## Anionic metabolites detected in gastrocnemius muscle of young male C57BL/6J mice (CE-TOFMS, negative mode)

Gastrocnemius muscle from young adult male C57BL/6J mice was extracted for water-soluble metabolites and analysed by capillary electrophoresis time-of-flight mass spectrometry in negative ion mode. This mode captures organic acids, sugar phosphates and nucleotides. The samples are the young reference for a study of sarcopenia.

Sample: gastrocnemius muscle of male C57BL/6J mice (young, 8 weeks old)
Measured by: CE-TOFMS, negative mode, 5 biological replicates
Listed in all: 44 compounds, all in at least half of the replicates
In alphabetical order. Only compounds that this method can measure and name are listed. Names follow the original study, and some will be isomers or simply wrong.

2-Hydroxyglutaric acid
2-Hydroxyvaleric acid
3-Hydroxybutyric acid
5-Oxoproline
ADP
ADP-ribose
Ascorbic acid
ATP
Citric acid
CMP-N-acetylneuraminic acid
CoA
CTP
Dihydroxyacetone phosphate
FAD [seen in 3 of 5]
Fructose 1,6-bisphosphate
Fructose 6-phosphate
Fumaric acid
Glucose 1-phosphate
Glucose 6-phosphate
Glycerol 3-phosphate
GTP
IMP
Isethionic acid
Lactic acid
Lauric acid
Malic acid
myo-Inositol phosphate
N-Acetylaspartic acid
NAD+
NADH
NADP+
Nonanoic acid
Pantothenic acid
Phosphocreatine
Phosphoethanolamine
PRPP
Ribose 5-phosphate [seen in 3 of 5]
Ribulose 5-phosphate
Succinic acid
Threonic acid
UDP-glucose or UDP-galactose
UDP-N-acetylgalactosamine or UDP-N-acetylglucosamine
Uric acid
UTP

The detected compounds cover the main energy pathways of muscle: glycolytic sugar phosphates, lactate, citric acid cycle acids, phosphocreatine and adenine nucleotides, as well as the redox cofactors NAD+, NADH and NADP+.